Title: Plac8, Placenta-specific gene 8 protein, Mus musculus

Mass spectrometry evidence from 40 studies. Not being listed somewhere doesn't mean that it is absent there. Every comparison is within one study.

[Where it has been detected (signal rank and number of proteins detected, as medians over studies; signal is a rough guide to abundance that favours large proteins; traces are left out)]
* spinal cord macrophages | #73 of 8400 (1 study)
* MII oocytes | #280 of 5200 (2 studies, 100 to 460)
* late 1-cell embryo | #290 of 5200 (2 studies, 200 to 390)
* ileum | #410 of 6100 (1 study)
* bone marrow monocytes | #340 of 4100 (1 study)
* late 2-cell embryo | #440 of 5200 (2 studies, 310 to 580)
* lineage-negative bone marrow cells | #440 of 4000 (1 study)
* intestinal epithelial cells | #940 of 7300 (1 study)
* prostate | #660 of 3100 (2 studies, 270 to 1000)
* LSK hematopoietic stem and progenitor cells | #470 of 1500 (1 study)
* distal colon | #960 of 6000 (1 study)
* cytotoxic T cells | #1100 of 6600 (5 studies, 970 to 1900)
* proximal colon | #1100 of 5900 (1 study)
* bone marrow-derived macrophages | #1600 of 6300 (3 studies, 1500 to 4400)
* sciatic nerve | #1800 of 5800 (2 studies, 1600 to 2000)
* spleen | #2100 of 7800 (6 studies, 190 to 4400)
* intestine | #2400 of 8000 (1 study)
* hepatocytes | #2200 of 5300 (2 studies, 1800 to 2600)
* lung | #3300 of 8500 (2 studies, 2100 to 4400)
* colon | #3100 of 6400 (2 studies, 1300 to 4900)
* stomach | #4200 of 7700 (1 study)
* microglia | #4300 of 7800 (2 studies, 2500 to 6100)

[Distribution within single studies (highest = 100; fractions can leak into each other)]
* 4-cell embryo 100, late 2-cell embryo 83, morula 65, late 1-cell embryo 61, down to blastocyst 14

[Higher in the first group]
* LPS and IL-4 (24 h) vs naive — CD19+ B cells sorted from lymph nodes of adult C57BL/6 mice — 2.2× (n=3)
* anti-CD40 (40 h) vs naive — B cells purified from lymph nodes of adult C57BL/6 mice — 1.6× (n=3)
* CD3/CD28 activation for 48 h vs non-stimulated, empty vector — primary CD4+ T cells from mice transduced with an empty vector — 1.5× (n=4)
* treated vs untreated — distal colon of mice — 2× (n=8)
* advanced NASH (fibrotic) vs normal — liver of mice — 5.5× (n=8)
* arachidonic acid-rich ARASCO oil diet vs standard HFFC diet, in Faah S268D knock-in mice — liver of adult mice fed a high-fat, high-fructose, high-cholesterol (HFFC) diet — 2.3× (n=7)
* postnatal day 5 vs day 2 — oocytes isolated from mouse ovaries — quantified only in P5 (n=6)
* postnatal day 10 vs day 5 — oocytes isolated from mouse ovaries — 1.7× (n=6)
* postnatal day 15 vs day 10 — oocytes isolated from mouse ovaries — 1.5× (n=6)
* 4 weeks vs 1 week of age — spleen of C57BL/6J mice — 2× (n=10)

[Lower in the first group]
* 8-cell embryo vs 4-cell embryo — mouse oocytes and preimplantation embryos — 1.5× (n=3)
* anti-IgM + anti-CD40 + IL-4 (40 h) vs naive — B cells purified from lymph nodes of adult C57BL/6 mice — 2.1× (n=3)
* FOXK1 overexpression vs empty vector, both activated with CD3/CD28 for 24 h — primary CD4+ T cells from mice transduced with a Foxk1 vector vs primary CD4+ T cells from mice transduced with an empty vector — 1.6× (n=4)
* FOXK1 overexpression vs empty vector, both activated with CD3/CD28 for 48 h — primary CD4+ T cells from mice transduced with a Foxk1 vector vs primary CD4+ T cells from mice transduced with an empty vector — 2.1× (n=4)
* 4 weeks vs 1 week of age — kidney of C57BL/6J mice — 2× (n=10)
* high-fat diet vs control diet — subcutaneous white adipose tissue of adult male C57BL/6 mice — 7.4× (n=6)
* high-fat diet in low responders vs control diet — subcutaneous white adipose tissue of adult male C57BL/6 mice — 4.2× (n=5)
* corneal abrasion (18 h) vs basal, in Pax6+/+ mice — tears of adult female mice — 3× (n=5)

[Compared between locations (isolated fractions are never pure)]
* Lgr5-high cells vs Lgr5-low cells — Mus musculus — 2.2× lower (n=12)
* exosomes vs parental cell lysate — Mus musculus T-cell blasts — 97× higher (n=3)